## Glul – Glutamine synthetase in Mus musculus [P15105] (entries 1 to 248 of 497)

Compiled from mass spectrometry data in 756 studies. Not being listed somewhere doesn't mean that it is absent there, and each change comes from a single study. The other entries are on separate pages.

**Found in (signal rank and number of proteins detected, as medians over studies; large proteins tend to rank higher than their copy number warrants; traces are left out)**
- retina: rank 24 of 3000 (16 studies, middle half 12 to 31)
- motor cortex: rank 25 of 2100 (1 study)
- neural retina: rank 44 of 6200 (2 studies, 39 to 49)
- cortical GFP-negative cells: rank 39 of 3900 (2 studies, 5 to 73)
- dentate gyrus: rank 39 of 3800 (2 studies, 21 to 57)
- hypothalamus: rank 44 of 3600 (10 studies, middle half 37 to 86)
- thalamus: rank 54 of 5200 (2 studies, 41 to 67)
- hippocampus: rank 49 of 4000 (50 studies, middle half 42 to 92)
- cortico-hippocampal neurons: rank 48 of 3800 (1 study)
- ventral tegmental area: rank 45 of 3200 (1 study)
- olfactory bulb: rank 48 of 3600 (3 studies, 8 to 77)
- cerebral cortex: rank 59 of 4500 (15 studies, middle half 36 to 96)
- corpus callosum: rank 66 of 5100 (2 studies, 58 to 73)
- brain: rank 64 of 4400 (48 studies, middle half 42 to 130)
- striatum: rank 68 of 4700 (11 studies, middle half 52 to 120)
- circle of Willis: rank 63 of 4000 (1 study)
- medial forebrain bundle: rank 40 of 1500 (1 study)
- epididymal white adipose tissue: rank 73 of 4800 (5 studies, 66 to 92)
- prefrontal cortex: rank 84 of 5600 (4 studies, 69 to 530)
- visceral adipose tissue: rank 89 of 6300 (2 studies, 86 to 92)
- ventral mesencephalon: rank 45 of 1500 (1 study)
- frontal cortex: rank 77 of 4200 (3 studies, 40 to 140)
- subcutaneous adipose tissue: rank 100 of 6200 (2 studies, 72 to 130)
- caudate putamen: rank 52 of 1500 (1 study)
- subcutaneous white adipose tissue: rank 110 of 6100 (3 studies, 96 to 120)
- hippocampal graft (Homo sapiens with Mus musculus): rank 120 of 7600 (1 study)
- gonadal adipose tissue: rank 110 of 6400 (1 study)
- cerebellum: rank 82 of 3400 (13 studies, middle half 32 to 110)
- spinal cord: rank 84 of 3300 (6 studies, 33 to 320)
- midbrain: rank 110 of 5100 (1 study)
- forebrain: rank 110 of 4700 (2 studies, 40 to 180)
- brown adipose tissue: rank 100 of 3800 (12 studies, middle half 87 to 140)
- cochlea: rank 60 of 1300 (1 study)
- adipose tissue: rank 140 of 6500 (1 study)
- liver: rank 120 of 4400 (98 studies, middle half 66 to 200)
- nucleus accumbens: rank 74 of 1700 (4 studies, 39 to 120)
- hippocampal CA pyramidal cell layer: rank 110 of 3800 (1 study)
- cortex: rank 96 of 2500 (5 studies, 29 to 750)
- medial prefrontal cortex: rank 95 of 2400 (1 study)
- brainstem: rank 140 of 5000 (2 studies, 47 to 240)
- somatosensory cortex: rank 36 of 250 (1 study)
- forebrain excitatory neurons: rank 160 of 4700 (1 study)
- dentate gyrus granule cell layer: rank 140 of 3700 (1 study)
- Purkinje cells: rank 120 of 2600 (1 study)
- stomach: rank 240 of 7700 (3 studies, 220 to 580)
- suprachiasmatic nucleus: rank 120 of 1500 (1 study)
- gonadal white adipose tissue: rank 99 of 1000 (1 study)
- brain interstitial fluid: rank 71 of 510 (1 study)
- gonadal white adipocytes: rank 290 of 7600 (1 study)
- hippocampal neurons: rank 300 of 7300 (2 studies, 220 to 380)
- rod photoreceptors: rank 120 of 1100 (1 study)
- dorsal root ganglion: rank 330 of 7900 (3 studies, 180 to 720)
- astrocytes: rank 310 of 6800 (2 studies, 10 to 610)
- cerebral microvessels: rank 190 of 2300 (1 study)
- prostate: rank 220 of 3100 (2 studies, 120 to 330)
- brain endothelial cells: rank 260 of 4300 (5 studies, 210 to 580)
- testis: rank 290 of 4800 (10 studies, middle half 180 to 380)
- pancreatic islets: rank 320 of 5500 (7 studies, 240 to 910)
- RIL-175 cells: rank 210 of 1900 (1 study)
- microglia: rank 400 of 6000 (9 studies, middle half 300 to 1300)
- liver endothelial cells: rank 340 of 4100 (1 study)
- cortical astrocytes: rank 350 of 3900 (2 studies, 91 to 610)
- gastric epithelial cells: rank 400 of 4400 (1 study)
- hippocampal slice culture: rank 270 of 1800 (1 study)
- muscle: rank 380 of 3500 (1 study)
- spinal cord stem cell cultures: rank 460 of 4900 (1 study)
- splenic red pulp macrophages: rank 540 of 6400 (1 study)
- saliva: rank 360 of 2700 (1 study)
- cortical cultures: rank 460 of 4200 (1 study)
- sciatic nerve: rank 570 of 5500 (6 studies, 430 to 930)
- kidney: rank 530 of 4600 (29 studies, middle half 400 to 850)
- cortical cultures (Mus musculus with Human alphaherpesvirus 1): rank 510 of 4100 (1 study)
- cultured microglia: rank 690 of 7000 (1 study)
- peripheral nerve: rank 460 of 2900 (1 study)
- sperm: rank 560 of 4200 (3 studies, 110 to 1000)
- pancreatic cancer cells: rank 750 of 7100 (1 study)
- mixed forebrain culture: rank 520 of 3300 (1 study)
- pancreatic beta cells: rank 470 of 2700 (2 studies, 160 to 770)
- rectus femoris muscle: rank 460 of 2700 (1 study)
- back skin dermis: rank 390 of 1900 (1 study)
- primary hepatocytes: rank 640 of 4900 (2 studies, 380 to 890)
- cone photoreceptors: rank 320 of 1100 (1 study)
- embryo: rank 720 of 5700 (1 study)
- submandibular gland: rank 600 of 3900 (1 study)
- lacrimal gland: rank 390 of 1500 (1 study)
- morula: rank 500 of 2400 (4 studies, 370 to 750)
- reticulocytes: rank 460 of 2000 (1 study)
- round spermatids: rank 750 of 5200 (1 study)
- paw skin: rank 860 of 6900 (2 studies, 740 to 980)
- hepatocytes: rank 760 of 5300 (4 studies, 320 to 1800)
- neuroblastoma tumor: rank 960 of 8200 (2 studies, 720 to 1200)
- alveolar type 2 cells: rank 670 of 3700 (1 study)
- right atrium: rank 820 of 5500 (2 studies, 610 to 1000)
- Paneth cells (Mus musculus with Salmonella enterica): rank 750 of 4600 (1 study)
- cerebrospinal fluid: rank 430 of 1500 (6 studies, 200 to 760)
- neural stem cells: rank 720 of 4000 (3 studies, 60 to 3400)
- AML12 cells: rank 730 of 4100 (3 studies, 690 to 1000)
- Paneth cells: rank 780 of 4600 (1 study)
- sublingual gland: rank 730 of 3900 (1 study)
- cancer-associated fibroblasts: rank 880 of 5500 (1 study)
- cortical neurons: rank 840 of 4900 (9 studies, middle half 670 to 1200)
- primary neurons: rank 860 of 5000 (2 studies, 420 to 1300)
- peritoneal macrophages: rank 1000 of 6800 (1 study)
- blastocyst: rank 830 of 4300 (4 studies, 580 to 1400)
- synovial fluid: rank 570 of 2000 (1 study)
- 8-cell embryo: rank 580 of 1900 (4 studies, 490 to 910)
- heart infarct border zone: rank 720 of 2900 (1 study)
- spermatogonia: rank 1000 of 5900 (2 studies, 890 to 1200)
- thoracic aorta: rank 910 of 4400 (2 studies, 550 to 1300)
- left ventricle: rank 940 of 4700 (6 studies, 820 to 1400)
- inhibitory forebrain neurons: rank 860 of 3800 (1 study)
- aorta: rank 740 of 2800 (6 studies, 380 to 2700)
- extensor digitorum longus muscle: rank 830 of 3400 (2 studies, 650 to 1000)
- heart left ventricle: rank 1000 of 4600 (4 studies, 830 to 2400)
- late 2-cell embryo: rank 1100 of 5200 (2 studies, 960 to 1200)
- right ventricle: rank 1000 of 4800 (4 studies, 950 to 1500)
- left atrium: rank 1100 of 5300 (2 studies, 600 to 1600)
- tendon: rank 920 of 3600 (1 study)
- soleus muscle: rank 1000 of 4200 (7 studies, 480 to 2400)
- 4-cell embryo: rank 640 of 1700 (4 studies, 460 to 1200)
- skeletal muscle: rank 880 of 3200 (15 studies, middle half 650 to 1300)
- cortical neurons (Mus musculus with West Nile virus): rank 1100 of 4800 (1 study)
- preosteoclasts: rank 1200 of 5600 (1 study)
- cornea: rank 540 of 1100 (1 study)
- neural progenitor cells: rank 780 of 2400 (3 studies, 450 to 1400)
- ovary: rank 1400 of 6900 (2 studies, 1000 to 1700)
- liver sinusoidal endothelial cells: rank 1400 of 6500 (1 study)
- iKras PDAC cells: rank 1200 of 5100 (1 study)
- kidney (Mus musculus with Mouse kidney parvovirus): rank 770 of 2100 (1 study)
- distal colon: rank 1300 of 6000 (1 study)
- ear dermis: rank 760 of 2000 (1 study)
- glomerulus: rank 1200 of 5100 (4 studies, 1100 to 1900)
- heart: rank 1100 of 4000 (26 studies, middle half 920 to 1400)
- back skin: rank 1000 of 3600 (1 study)
- CGR8 cells: rank 1400 of 6000 (1 study)
- spleen: rank 1500 of 7500 (9 studies, middle half 1300 to 1900)
- MIN6 cells: rank 1300 of 5600 (2 studies, 520 to 2200)
- thymus: rank 1600 of 7800 (3 studies, 620 to 1600)
- spinal cord macrophages: rank 1700 of 8400 (1 study)
- lung: rank 1300 of 5400 (20 studies, middle half 1100 to 1800)
- gastrocnemius muscle: rank 1100 of 3400 (5 studies, 640 to 1800)
- diaphragm: rank 1400 of 6100 (1 study)
- cecum: rank 1200 of 4200 (1 study)
- mammary xenograft tumor (Homo sapiens with Mus musculus): rank 1700 of 8100 (1 study)
- large intestine: rank 1600 of 7300 (1 study)
- IMG microglial cells: rank 1700 of 7700 (2 studies, 1400 to 2000)
- bone marrow: rank 1500 of 6200 (3 studies, 640 to 1800)
- colon: rank 1200 of 3400 (11 studies, middle half 940 to 1300)
- lung adenocarcinoma cells: rank 1500 of 5500 (1 study)
- blood plasma: rank 580 of 840 (3 studies, 95 to 1100)
- colon enterocytes: rank 770 of 1500 (1 study)
- urine: rank 900 of 2000 (1 study)
- C2C12 cells: rank 1700 of 7200 (1 study)
- colonic mucus: rank 820 of 1500 (1 study)
- kidney glomerulus: rank 2000 of 8800 (1 study)
- peritoneal exudate cells: rank 1500 of 4700 (1 study)
- quadriceps muscle: rank 1200 of 3100 (3 studies, 640 to 1600)
- 3T3-L1 adipocytes: rank 1200 of 3000 (1 study)
- Hepa 1-6 cells: rank 1700 of 6100 (2 studies, 1100 to 2400)
- blood myeloid cells: rank 1700 of 6000 (1 study)
- liver-recruited macrophages: rank 1600 of 4600 (1 study)
- spleen T cells: rank 1300 of 3300 (1 study)
- flexor digitorum brevis muscle: rank 950 of 1700 (1 study)
- abscess interface (Mus musculus with Staphylococcus aureus): rank 1100 of 2200 (1 study)
- intestinal crypts: rank 1500 of 4100 (1 study)
- naive CD4+ T cells: rank 1500 of 3800 (3 studies, 1400 to 1600)
- B16 cells: rank 1800 of 5600 (1 study)
- kidney cortex: rank 1000 of 1700 (2 studies)
- pancreas: rank 2100 of 7400 (2 studies, 2100 to 2200)
- type II pneumocytes: rank 1000 of 1600 (1 study)
- lung fibroblasts: rank 2100 of 7100 (1 study)
- immortalized bone marrow-derived macrophages: rank 1700 of 4600 (2 studies, 1700 to 1800)
- naive CD8+ T cells: rank 1800 of 4700 (2 studies, 1600 to 1900)
- colon epithelial cells: rank 2100 of 6800 (3 studies, 2000 to 2300)
- intestinal epithelial cells: rank 2200 of 7300 (1 study)
- skin: rank 1400 of 2700 (3 studies, 740 to 1700)
- cardiomyocytes: rank 2000 of 5800 (2 studies, 1500 to 2500)
- triceps brachii muscle: rank 1200 of 2000 (1 study)
- small cell lung cancer cells: rank 2000 of 5700 (1 study)
- tibialis anterior muscle: rank 1200 of 2000 (3 studies, 1100 to 1300)
- forepaw: rank 1100 of 1800 (1 study)
- embryonic stem cells: rank 1900 of 5000 (24 studies, middle half 1500 to 2500)
- LLC cells: rank 2000 of 5500 (1 study)
- kidney tubules: rank 2200 of 6100 (2 studies, 2100 to 2300)
- cultured hippocampal neurons: rank 1800 of 4400 (1 study)
- mast cells: rank 2300 of 6600 (1 study)
- oocytes and preimplantation embryos: rank 1400 of 2600 (1 study)
- lymph node T cells: rank 2300 of 7000 (1 study)
- proximal colon: rank 2200 of 5900 (1 study)
- bone marrow-derived macrophages: rank 2300 of 6300 (6 studies, 1500 to 4300)
- Th2 cells: rank 2400 of 7100 (1 study)
- colon epithelium (Mus musculus with Citrobacter rodentium): rank 2300 of 6300 (1 study)
- γδT17 cells: rank 2300 of 6100 (1 study)
- kidney abscess (Mus musculus with Staphylococcus aureus): rank 1300 of 2100 (1 study)
- late 1-cell embryo: rank 2100 of 5200 (2 studies, 1300 to 2900)
- bone marrow-derived macrophages (Mus musculus with Mycobacterium avium): rank 1400 of 2100 (1 study)
- lung neutrophils: rank 1900 of 4000 (2 studies, 1800 to 2100)
- posterior presomitic mesoderm: rank 2600 of 7400 (1 study)
- pancreatic ductal adenocarcinoma xenograft (Homo sapiens with Mus musculus): rank 1700 of 2800 (1 study)
- bone marrow inflammatory monocytes: rank 2600 of 6700 (1 study)
- femur: rank 2500 of 6200 (1 study)
- lung tumor: rank 2300 of 5000 (2 studies, 2100 to 2500)
- jejunum: rank 2400 of 5400 (3 studies, 2000 to 3000)
- spermatocytes: rank 2700 of 7000 (1 study)
- cortical thymic epithelial cells: rank 1800 of 2900 (1 study)
- head: rank 2500 of 5800 (1 study)
- activated splenocytes: rank 2400 of 5000 (1 study)
- anterior presomitic mesoderm: rank 2900 of 7500 (1 study)
- lens fiber cells: rank 1600 of 2400 (1 study)
- glomeruli: rank 3300 of 9700 (1 study)
- somites: rank 3000 of 7500 (1 study)
- peritoneal mast cells: rank 2400 of 4700 (1 study)
- gastruloids: rank 2400 of 5000 (1 study)
- small intestine: rank 2900 of 6900 (1 study)
- Th17 cells: rank 2700 of 6000 (1 study)
- embryo head: rank 3000 of 7400 (1 study)
- lineage-negative bone marrow cells: rank 2200 of 4000 (1 study)
- colon (Mus musculus with Citrobacter rodentium): rank 2400 of 4700 (1 study)
- embryonic cerebral cortex: rank 2800 of 6200 (2 studies, 2000 to 3500)
- blood basophils: rank 2100 of 3700 (1 study)
- intestine: rank 2600 of 5300 (2 studies, 1700 to 3500)
- fetal liver HSPCs: rank 2000 of 3300 (1 study)
- calvaria: rank 2400 of 4600 (1 study)
- lens: rank 2000 of 3200 (1 study)
- pluripotent stem cells: rank 3100 of 7000 (1 study)
- neocortex: rank 2700 of 5100 (1 study)
- forearm bone: rank 3000 of 6400 (1 study)
- T cells: rank 3000 of 6100 (3 studies, 2400 to 4100)
- pelvis: rank 3000 of 6100 (1 study)
- pericytes: rank 2700 of 5000 (1 study)
- spinal cord neural stem cells: rank 2800 of 5400 (1 study)
- bone marrow neutrophils: rank 2500 of 4100 (2 studies, 2500 to 2600)
- BV-2 cells: rank 3400 of 7100 (2 studies, 3100 to 3700)
- muscle-tendon junction: rank 2300 of 3400 (1 study)
- preMegE bone marrow progenitors: rank 2600 of 4200 (1 study)
- CD8+ T cells: rank 3400 of 6900 (6 studies, 1300 to 4900)
- intestinal organoids: rank 3000 of 5300 (2 studies, 1700 to 4200)
- oocytes: rank 2800 of 4800 (2 studies, 2100 to 3600)
- GT1-7 cells: rank 2700 of 4200 (1 study)
- macrophages: rank 3100 of 5500 (2 studies, 2800 to 3500)
- mIMCD-3 cells: rank 2900 of 4700 (1 study)
- natural killer cells: rank 2900 of 4600 (2 studies, 2800 to 3000)
- ileum: rank 3400 of 6100 (1 study)
- MII oocytes: rank 3200 of 5200 (2 studies, 3000 to 3400)
- retinal progenitor cells: rank 3000 of 4700 (1 study)
- embryonic fibroblasts: rank 3900 of 7700 (3 studies, 2900 to 4200)
- preCFU-E bone marrow progenitors: rank 3000 of 4400 (1 study)
- RAW264.7 cells: rank 3500 of 6200 (1 study)